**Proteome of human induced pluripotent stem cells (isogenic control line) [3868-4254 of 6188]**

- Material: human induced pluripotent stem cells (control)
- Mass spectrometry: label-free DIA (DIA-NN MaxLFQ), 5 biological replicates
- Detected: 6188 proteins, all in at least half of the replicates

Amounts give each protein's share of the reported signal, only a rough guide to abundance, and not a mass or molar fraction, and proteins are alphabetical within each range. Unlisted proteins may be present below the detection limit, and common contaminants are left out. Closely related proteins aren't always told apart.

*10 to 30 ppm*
- ABLIM1 – Actin-binding LIM protein 1
- ACSF2 – Medium-chain acyl-CoA ligase ACSF2, mitochondrial
- ACSF3 – Malonate--CoA ligase ACSF3, mitochondrial
- ACTR5 – Actin-related protein 5
- AFAP1 – Actin filament-associated protein 1
- AFF4 – AF4/FMR2 family member 4
- AGMAT – Guanidino acid hydrolase, mitochondrial
- AIDA – Axin interactor, dorsalization-associated protein
- AKR1C3 – Aldo-keto reductase family 1 member C3
- ALG13 – UDP-N-acetylglucosamine transferase subunit ALG13
- ALKBH7 – Alpha-ketoglutarate-dependent dioxygenase alkB homolog 7, mitochondrial
- AMIGO3 – Amphoterin-induced protein 3
- ANGEL2 – Protein angel homolog 2
- ANKRD28 – Serine/threonine-protein phosphatase 6 regulatory ankyrin repeat subunit A
- AQR – RNA helicase aquarius
- ARHGEF7 – Rho guanine nucleotide exchange factor 7
- ARMC10 – Armadillo repeat-containing protein 10
- ARMCX3 – Armadillo repeat-containing X-linked protein 3
- ARMCX4 – Armadillo repeat-containing X-linked protein 4
- ATG3 – Ubiquitin-like-conjugating enzyme ATG3
- ATPAF2 – ATP synthase mitochondrial F1 complex assembly factor 2
- AXL – Tyrosine-protein kinase receptor UFO
- B3GALT6 – Beta-1,3-galactosyltransferase 6
- B3GNT2 – N-acetyllactosaminide beta-1,3-N-acetylglucosaminyltransferase 2
- BABAM2 – BRISC and BRCA1-A complex member 2
- BANF1 – Barrier-to-autointegration factor
- BCS1L – Mitochondrial chaperone BCS1
- BICD2 – Protein bicaudal D homolog 2
- BICRA – BRD4-interacting chromatin-remodeling complex-associated protein
- BNIP1 – Vesicle transport protein SEC20
- BRCA2 – Breast cancer type 2 susceptibility protein
- C1orf122 – Uncharacterized protein C1orf122
- C1orf198 – Uncharacterized protein C1orf198
- C9orf78 – Splicing factor C9orf78
- CACHD1 – VWFA and cache domain-containing protein 1
- CACNA2D2 – Voltage-dependent calcium channel subunit alpha-2/delta-2
- CALB1 – Calbindin
- CAPG – Macrophage-capping protein
- CASC3 – Protein CASC3
- CC2D1A – Coiled-coil and C2 domain-containing protein 1A
- CCDC138 – Coiled-coil domain-containing protein 138
- CCNB2 – G2/mitotic-specific cyclin-B2
- CCNY – Cyclin-Y
- CD40 – Tumor necrosis factor receptor superfamily member 5
- CDC27 – Cell division cycle protein 27 homolog
- CDC42BPB – Serine/threonine-protein kinase MRCK beta
- CDCA2 – Cell division cycle-associated protein 2
- CDIPT – CDP-diacylglycerol--inositol 3-phosphatidyltransferase
- CDK7 – Cyclin-dependent kinase 7
- CENPF – Centromere protein F
- CHAF1A – Chromatin assembly factor 1 subunit A
- CHD8 – Chromodomain-helicase-DNA-binding protein 8
- CHM – Rab proteins geranylgeranyltransferase component A 1
- CHMP2B – Charged multivesicular body protein 2b
- CHST11 – Carbohydrate sulfotransferase 11
- CHTF18 – Chromosome transmission fidelity protein 18 homolog
- CLN5 – Bis(monoacylglycero)phosphate synthase CLN5
- CNOT3 – CCR4-NOT transcription complex subunit 3
- CNOT9 – CCR4-NOT transcription complex subunit 9
- COG3 – Conserved oligomeric Golgi complex subunit 3
- COG5 – Conserved oligomeric Golgi complex subunit 5
- COG6 – Conserved oligomeric Golgi complex subunit 6
- COL9A3 – Collagen alpha-3(IX) chain
- COMMD4 – COMM domain-containing protein 4
- COQ3 – Ubiquinone biosynthesis O-methyltransferase, mitochondrial
- COQ8A – Atypical kinase COQ8A, mitochondrial
- CREBBP – CREB-binding protein
- CRNKL1 – Crooked neck-like protein 1
- CSRP1 – Cysteine and glycine-rich protein 1
- CUL5 – Cullin-5
- CWF19L2 – CWF19-like protein 2
- CYTH2 – Cytohesin-2
- DAAM1 – Disheveled-associated activator of morphogenesis 1
- DCAF1 – DDB1- and CUL4-associated factor 1
- DCAF8 – DDB1- and CUL4-associated factor 8
- DCTN3 – Dynactin subunit 3
- DCTN4 – Dynactin subunit 4
- DDA1 – DET1- and DDB1-associated protein 1
- DDX28 – Probable ATP-dependent RNA helicase DDX28
- DDX51 – ATP-dependent RNA helicase DDX51
- DDX55 – ATP-dependent RNA helicase DDX55
- DGLUCY – D-glutamate cyclase, mitochondrial
- DHRS13 – Dehydrogenase/reductase SDR family member 13
- DNAAF10 – Dynein axonemal assembly factor 10
- DNAJC1 – DnaJ homolog subfamily C member 1
- DOCK6 – Dedicator of cytokinesis protein 6
- DPF2 – Zinc finger protein ubi-d4
- DRG2 – Developmentally-regulated GTP-binding protein 2
- DSC2 – Desmocollin-2
- DTD1 – D-aminoacyl-tRNA deacylase 1
- DTX2 – Probable E3 ubiquitin-protein ligase DTX2
- DUSP3 – Dual specificity protein phosphatase 3
- DYNLT1 – Dynein light chain Tctex-type 1
- EBNA1BP2 – Probable rRNA-processing protein EBP2
- ECSIT – Evolutionarily conserved signaling intermediate in Toll pathway, mitochondrial
- EEFSEC – Selenocysteine-specific elongation factor
- EHHADH – Peroxisomal bifunctional enzyme
- EIF2AK4 – eIF-2-alpha kinase GCN2
- EPB41L1 – Band 4.1-like protein 1
- EPS15L1 – Epidermal growth factor receptor substrate 15-like 1
- ERGIC2 – Endoplasmic reticulum-Golgi intermediate compartment protein 2
- ERVH48-1 – Suppressyn
- ERVK-24/ERVK-10 – Endogenous retrovirus group K member 24 Gag polyprotein
- FADD – FAS-associated death domain protein
- FAM114A2 – Protein FAM114A2
- FAM20B – Glycosaminoglycan xylosylkinase
- FAM3A – Protein FAM3A
- FAR2 – Fatty acyl-CoA reductase 2
- FARP1 – FERM, ARHGEF and pleckstrin domain-containing protein 1
- FARS2 – Phenylalanine--tRNA ligase, mitochondrial
- FGD4 – FYVE, RhoGEF and PH domain-containing protein 4
- FTO – Alpha-ketoglutarate-dependent dioxygenase FTO
- GALM – Galactose mutarotase
- GCA – Grancalcin
- GGT1 – Glutathione hydrolase 1 proenzyme
- GHDC – GH3 domain-containing protein
- GNAO1 – Guanine nucleotide-binding protein G(o) subunit alpha
- GNL1 – Guanine nucleotide-binding protein-like 1
- GOLGA3 – Golgin subfamily A member 3
- GPAM – Glycerol-3-phosphate acyltransferase 1, mitochondrial
- GPC1 – Glypican-1
- GPR89A/GPR89B – Golgi pH regulator A
- HDAC3 – Histone deacetylase 3
- HDDC2 – 5'-deoxynucleotidase HDDC2
- HDGFL2 – Hepatoma-derived growth factor-related protein 2
- HIP1R – Huntingtin-interacting protein 1-related protein
- HMG20B – SWI/SNF-related matrix-associated actin-dependent regulator of chromatin subfamily E member 1-related
- HMMR – Hyaluronan mediated motility receptor
- HPF1 – Histone PARylation factor 1
- HSD17B8 – (3R)-3-hydroxyacyl-CoA dehydrogenase
- HYAL2 – Hyaluronidase-2
- ID1 – DNA-binding protein inhibitor ID-1
- IMPDH1 – Inosine-5'-monophosphate dehydrogenase 1
- INCENP – Inner centromere protein
- INIP – SOSS complex subunit C
- INPPL1 – Phosphatidylinositol 3,4,5-trisphosphate 5-phosphatase 2
- IQGAP3 – Ras GTPase-activating-like protein IQGAP3
- IREB2 – Iron-responsive element-binding protein 2
- IRF3 – Interferon regulatory factor 3
- ISCU – Iron-sulfur cluster assembly enzyme ISCU
- ITGA3 – Integrin alpha-3
- ITGA7 – Integrin alpha-7
- KCTD2 – BTB/POZ domain-containing protein KCTD2
- KCTD3 – BTB/POZ domain-containing protein KCTD3
- KDM2B – Lysine-specific demethylase 2B
- KDM5C – Lysine-specific demethylase 5C
- KLC2 – Kinesin light chain 2
- KRT7 – Keratin, type II cytoskeletal 7
- LACTB – Serine beta-lactamase-like protein LACTB, mitochondrial
- LENG8 – Leukocyte receptor cluster member 8
- LGALS1 – Galectin-1
- LIMD2 – LIM domain-containing protein 2
- LMBRD1 – Lysosomal cobalamin transport escort protein LMBD1
- LPCAT3 – Lysophospholipid acyltransferase 5
- LRCH3 – DISP complex protein LRCH3
- MAP2K4 – Dual specificity mitogen-activated protein kinase kinase 4
- MARK3 – MAP/microtubule affinity-regulating kinase 3
- MCRIP1 – Mapk-regulated corepressor-interacting protein 1
- MECR – Enoyl-[acyl-carrier-protein] reductase, mitochondrial
- MED10 – Mediator of RNA polymerase II transcription subunit 10
- MED17 – Mediator of RNA polymerase II transcription subunit 17
- MED4 – Mediator of RNA polymerase II transcription subunit 4
- MED6 – Mediator of RNA polymerase II transcription subunit 6
- MED8 – Mediator of RNA polymerase II transcription subunit 8
- MED9 – Mediator of RNA polymerase II transcription subunit 9
- MEN1 – Menin
- MGMT – Methylated-DNA--protein-cysteine methyltransferase
- MGRN1 – E3 ubiquitin-protein ligase MGRN1
- MICAL1 – [F-actin]-monooxygenase MICAL1
- MLYCD – Malonyl-CoA decarboxylase, mitochondrial
- MMS19 – MMS19 nucleotide excision repair protein homolog
- MNAT1 – CDK-activating kinase assembly factor MAT1
- MPHOSPH10 – U3 small nucleolar ribonucleoprotein protein MPP10
- MPV17L2 – Mpv17-like protein 2
- MT-ATP6 – ATP synthase F(0) complex subunit a
- MT1H – Metallothionein-1H
- MTMR1 – Phosphatidylinositol-3-phosphate phosphatase MTMR1
- MYD88 – Myeloid differentiation primary response protein MyD88
- MYO6 – Unconventional myosin-VI
- NAGPA – N-acetylglucosamine-1-phosphodiester alpha-N-acetylglucosaminidase
- NBN – Nibrin
- NCDN – Neurochondrin
- NCEH1 – Neutral cholesterol ester hydrolase 1
- NCK2 – Cytoplasmic protein NCK2
- NCOR1 – Nuclear receptor corepressor 1
- NDC80 – Kinetochore protein NDC80 homolog
- NDRG2 – Protein NDRG2
- NEMF – Ribosome quality control complex subunit NEMF
- NEURL4 – Neuralized-like protein 4
- NGRN – Neugrin
- NHSL3 – NHS-like protein 3
- NIFK – MKI67 FHA domain-interacting nucleolar phosphoprotein
- NLE1 – Notchless protein homolog 1
- NOPCHAP1 – NOP protein chaperone 1
- NRBF2 – Nuclear receptor-binding factor 2
- NSA2 – Ribosome biogenesis protein NSA2 homolog
- NT5DC1 – 5'-nucleotidase domain-containing protein 1
- NUDT16L1 – Tudor-interacting repair regulator protein
- NVL – Nuclear valosin-containing protein-like
- OGFOD3 – 2-oxoglutarate and iron-dependent oxygenase domain-containing protein 3
- OLFM2 – Noelin-2
- OPLAH – 5-oxoprolinase
- OSBPL10 – Oxysterol-binding protein-related protein 10
- OXNAD1 – Oxidoreductase NAD-binding domain-containing protein 1
- PALLD – Palladin
- PALM – Paralemmin-1
- PAQR3 – Progestin and adipoQ receptor family member 3
- PCGF2 – Polycomb group RING finger protein 2
- PDZK1 – Na(+)/H(+) exchange regulatory cofactor NHE-RF3
- PEX19 – Peroxisomal biogenesis factor 19
- PGLS – 6-phosphogluconolactonase
- PGM2 – Phosphopentomutase
- PGS1 – CDP-diacylglycerol--glycerol-3-phosphate 3-phosphatidyltransferase, mitochondrial
- PHF10 – PHD finger protein 10
- PHLPP1 – PH domain leucine-rich repeat-containing protein phosphatase 1
- PHYH – Phytanoyl-CoA dioxygenase, peroxisomal
- PIAS4 – E3 SUMO-protein ligase PIAS4
- PICALM – Phosphatidylinositol-binding clathrin assembly protein
- PIGG – GPI ethanolamine phosphate transferase 2, catalytic subunit
- PIR – Pirin
- PKN1 – Serine/threonine-protein kinase N1
- PKP4 – Plakophilin-4
- PLCD1 – 1-phosphatidylinositol 4,5-bisphosphate phosphodiesterase delta-1
- PLEKHG3 – Pleckstrin homology domain-containing family G member 3
- PLSCR3 – Phospholipid scramblase 3
- POLR1D – DNA-directed RNA polymerases I and III subunit RPAC2
- PPDPF – Pancreatic progenitor cell differentiation and proliferation factor
- PPIL2 – RING-type E3 ubiquitin-protein ligase PPIL2
- PPP1R18 – Phostensin
- PPP1R7 – Protein phosphatase 1 regulatory subunit 7
- PPP4R3A – Serine/threonine-protein phosphatase 4 regulatory subunit 3A
- PPT2 – Lysosomal thioesterase PPT2
- PPWD1 – Peptidylprolyl isomerase domain and WD repeat-containing protein 1
- PRC1 – Protein regulator of cytokinesis 1
- PRKAA1 – 5'-AMP-activated protein kinase catalytic subunit alpha-1
- PRKCD – Protein kinase C delta type
- PROCR – Endothelial protein C receptor
- PRPF38A – Pre-mRNA-splicing factor 38A
- PRPF38B – Pre-mRNA-splicing factor 38B
- PRPF39 – Pre-mRNA-processing factor 39
- PSMF1 – Proteasome inhibitor PI31 subunit
- PSMG4 – Proteasome assembly chaperone 4
- PWWP2A – PWWP domain-containing protein 2A
- QRICH1 – Transcriptional regulator QRICH1
- RAB17 – Ras-related protein Rab-17
- RAB27A – Ras-related protein Rab-27A
- RAB4A – Ras-related protein Rab-4A
- RALGAPB – Ral GTPase-activating protein subunit beta
- RANBP9 – Ran-binding protein 9
- RARRES2 – Retinoic acid receptor responder protein 2
- RAVER2 – Ribonucleoprotein PTB-binding 2
- RBFOX2/RBFOX1 – RNA binding protein fox-1 homolog 2
- RBM4B – RNA-binding protein 4B
- RELL1 – RELT-like protein 1
- RETSAT – All-trans-retinol 13,14-reductase
- REXO4 – RNA exonuclease 4
- RHPN2 – Rhophilin-2
- RIMOC1 – RAB7A-interacting MON1-CCZ1 complex subunit 1
- RMND5A – E3 ubiquitin-protein transferase RMND5A
- RNASEH2C – Ribonuclease H2 subunit C
- RND3 – Rho-related GTP-binding protein RhoE
- ROMO1 – Reactive oxygen species modulator 1
- RPAIN – RPA-interacting protein
- RPP25 – Ribonuclease P protein subunit p25
- RREB1 – Ras-responsive element-binding protein 1
- RRP15 – RRP15-like protein
- RRS1 – Ribosome biogenesis regulatory protein homolog
- RSBN1L – Lysine-specific demethylase RSBN1L
- RTF2 – Replication termination factor 2
- RXRA – Retinoic acid receptor RXR-alpha
- SAFB2 – Scaffold attachment factor B2
- SBNO1 – Protein strawberry notch homolog 1
- SCARF2 – Scavenger receptor class F member 2
- SCYL1 – N-terminal kinase-like protein
- SDCBP – Syntenin-1
- SDE2 – Splicing regulator SDE2
- SELENOS – Selenoprotein S
- SENP1 – Sentrin-specific protease 1
- SERF2 – Small EDRK-rich factor 2
- SERINC5 – Serine incorporator 5
- SETD1A – Histone-lysine N-methyltransferase SETD1A
- SFRP1 – Secreted frizzled-related protein 1
- SHANK2 – SH3 and multiple ankyrin repeat domains protein 2
- SHROOM2 – Protein Shroom2
- SIPA1L1 – Signal-induced proliferation-associated 1-like protein 1
- SIRT5 – NAD-dependent protein deacylase sirtuin-5, mitochondrial
- SKA2 – Spindle and kinetochore-associated protein 2
- SLC12A7 – Solute carrier family 12 member 7
- SLC37A4 – Glucose-6-phosphate exchanger SLC37A4
- SLC6A8 – Sodium- and chloride-dependent creatine transporter 1
- SLTM – SAFB-like transcription modulator
- SMYD5 – Protein-lysine N-trimethyltransferase SMYD5
- SORBS1 – Sorbin and SH3 domain-containing protein 1
- SPAG9 – C-Jun-amino-terminal kinase-interacting protein 4
- SPG21 – Maspardin
- SRBD1 – S1 RNA-binding domain-containing protein 1
- SREBF1 – Sterol regulatory element-binding protein 1
- SREBF2 – Sterol regulatory element-binding protein 2
- STARD3NL – STARD3 N-terminal-like protein
- STAU2 – Double-stranded RNA-binding protein Staufen homolog 2
- STIM2 – Stromal interaction molecule 2
- STK4 – Serine/threonine-protein kinase 4
- SUDS3 – Sin3 histone deacetylase corepressor complex component SDS3
- SUPT16H – FACT complex subunit SPT16
- SUSD5 – Sushi domain-containing protein 5
- SWAP70 – Switch-associated protein 70
- SYAP1 – Synapse-associated protein 1
- TACC2 – Transforming acidic coiled-coil-containing protein 2
- TAF12 – Transcription initiation factor TFIID subunit 12
- TAOK1 – Serine/threonine-protein kinase TAO1
- TAP2 – Antigen peptide transporter 2
- TBC1D13 – TBC1 domain family member 13
- TBCD – Tubulin-specific chaperone D
- TCF12 – Transcription factor 12
- TIGAR – Fructose-2,6-bisphosphatase TIGAR
- TIMP1 – Metalloproteinase inhibitor 1
- TIPIN – TIMELESS-interacting protein
- TLE1 – Transducin-like enhancer protein 1
- TLE3 – Transducin-like enhancer protein 3
- TMEM160 – Transmembrane protein 160
- TMEM245 – Transmembrane protein 245
- TMEM63A – Mechanosensitive cation channel TMEM63A
- TMEM65 – Transmembrane protein 65
- TMT1B – Thiol S-methyltransferase TMT1B
- TNS3 – Tensin-3
- TOE1 – Target of EGR1 protein 1
- TOMM34 – Mitochondrial import receptor subunit TOM34
- TONSL – Tonsoku-like protein
- TOPBP1 – DNA topoisomerase 2-binding protein 1
- TOR3A – Torsin-3A
- TP53BP1 – TP53-binding protein 1
- TP53BP2 – Apoptosis-stimulating of p53 protein 2
- TRAPPC11 – Trafficking protein particle complex subunit 11
- TRAPPC8 – Trafficking protein particle complex subunit 8
- TRIP13 – Pachytene checkpoint protein 2 homolog
- TRIP4 – Activating signal cointegrator 1
- TRMT5 – tRNA (guanine(37)-N(1))-methyltransferase
- TRMU – Mitochondrial tRNA-specific 2-thiouridylase 1
- TSPAN14 – Tetraspanin-14
- TSPAN9 – Tetraspanin-9
- TSSC4 – U5 small nuclear ribonucleoprotein TSSC4
- TUBGCP2 – Gamma-tubulin complex component 2
- TULP3 – Tubby-related protein 3
- TUT1 – Speckle targeted PIP5K1A-regulated poly(A) polymerase
- TYSND1 – Peroxisomal leader peptide-processing protease
- UAP1L1 – UDP-N-acetylhexosamine pyrophosphorylase-like protein 1
- UBE2Q1 – Ubiquitin-conjugating enzyme E2 Q1
- UBFD1 – Ubiquitin domain-containing protein UBFD1
- UBLCP1 – Ubiquitin-like domain-containing CTD phosphatase 1
- UNC119 – Protein unc-119 homolog A
- UNC119B – Protein unc-119 homolog B
- UNK – RING finger protein unkempt homolog
- UQCC3 – Ubiquinol-cytochrome-c reductase complex assembly factor 3
- UQCC4 – Ubiquinol-cytochrome c reductase complex assembly factor 4
- URI1 – Unconventional prefoldin RPB5 interactor 1
- USF2 – Upstream stimulatory factor 2
- USP19 – Ubiquitin carboxyl-terminal hydrolase 19
- USP24 – Ubiquitin carboxyl-terminal hydrolase 24
- USP4 – Ubiquitin carboxyl-terminal hydrolase 4
- UTP18 – U3 small nucleolar RNA-associated protein 18 homolog
- VCPIP1 – Deubiquitinating protein VCPIP1
- VEZT – Vezatin
- VPS25 – Vacuolar protein-sorting-associated protein 25
- VRK1 – Serine/threonine-protein kinase VRK1
- VTA1 – Vacuolar protein sorting-associated protein VTA1 homolog
- WAPL – Wings apart-like protein homolog
- WDFY2 – WD repeat and FYVE domain-containing protein 2
- WDR4 – tRNA (guanine-N(7)-)-methyltransferase non-catalytic subunit WDR4
- WDR41 – WD repeat-containing protein 41
- XIAP – E3 ubiquitin-protein ligase XIAP
- YIPF5 – Protein YIPF5
- ZBTB40 – Zinc finger and BTB domain-containing protein 40
- ZC3H11A – Zinc finger CCCH domain-containing protein 11A
- ZC3H7A – Zinc finger CCCH domain-containing protein 7A
- ZMYM3 – Zinc finger MYM-type protein 3
- ZNF141 – Zinc finger protein 141
- ZNF205 – Transcriptional repressor RHIT
- ZNF217 – Zinc finger protein 217
- ZNF219 – Zinc finger protein 219
- ZNF268 – Zinc finger protein 268
- ZNF281 – Zinc finger protein 281
- ZNF326 – DBIRD complex subunit ZNF326
- ZNF335 – Zinc finger protein 335
- ZNF423 – Zinc finger protein 423
- ZNF574 – Zinc finger protein 574
- ZNF691 – Zinc finger protein 691
- ZNF8 – Zinc finger protein 8